1-Deoxysphinganine

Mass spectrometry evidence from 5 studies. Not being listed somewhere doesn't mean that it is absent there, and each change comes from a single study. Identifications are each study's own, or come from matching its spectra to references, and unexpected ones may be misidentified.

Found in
- liver (Mus musculus) [2 studies]
- retina (Mus musculus) [1 study]
- choroid/RPE (Mus musculus) [1 study]
- paw skin (Mus musculus) [1 study]
- blood plasma (Mus musculus) [1 study]
- stomach contents (Mus musculus) [1 study]
- proximal small intestine contents (Mus musculus) [1 study]
- mid small intestine contents (Mus musculus) [1 study]
- distal small intestine contents (Mus musculus) [1 study]
- cecal contents (Mus musculus) [1 study]
- colon contents (Mus musculus) [1 study]
- cultured cells (Trypanosoma brucei brucei) [1 study]

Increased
- serine/glycine-depleted diet vs control diet, in wild-type mice, in choroid/RPE (back of eye) of adult male C57BL/6J mice: 3.1x (n=5)
- serine/glycine-depleted diet vs control diet, in PHGDH heterozygous mice, in choroid/RPE (back of eye) of adult male C57BL/6J mice: 2.3x (n=5)
- serine/glycine-free vs control low fat diet, both with vehicle, in liver of adult male C57BL/6J mice: 3.2x (n=10)
- serine/glycine-free vs control high fat diet, both with vehicle, in liver of adult male C57BL/6J mice: 1.6x (n=10)
- high fat diet vs low fat diet, both with vehicle, in liver of adult male C57BL/6J mice: 1.9x (n=10)

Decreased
- switch to serine-supplemented diet vs continued serine/glycine-depleted diet, in plasma of aged male C57BL/6J mice: 2.7x (n=5)
- amoxicillin vs vehicle, in luminal contents of the cecum of C57BL/6 mice: 4.1x (n=6)
- serine-supplemented diet vs continued serine/glycine-depleted diet, in choroid/RPE (back of the eye) of aged male C57BL/6J mice: 5.3x (n=4)
- control diet vs continued serine/glycine-depleted diet, in choroid/RPE (back of the eye) of aged male C57BL/6J mice: 2.4x (n=4)
- amoxicillin vs vehicle, in luminal contents of the colon of C57BL/6 mice: 2.6x (n=5)
- MMV689028 (0.5 µM, 5 h) vs DMSO, in cultured bloodstream-form Trypanosoma brucei brucei strain 427 cells: 1.8x (n=4)
- serine supplemented diet vs control diet, in liver of 14-week-old male BKS-db/db mice: 2.4x (n=8)
- switch to control diet vs continued serine/glycine-depleted diet, in paw skin of aged male C57BL/6J mice: 2.2x (n=5)
- serine-supplemented diet vs continued serine/glycine-depleted diet, in retina of aged male C57BL/6J mice: 4x (n=5)
- control diet vs continued serine/glycine-depleted diet, in retina of aged male C57BL/6J mice: 1.8x (n=5)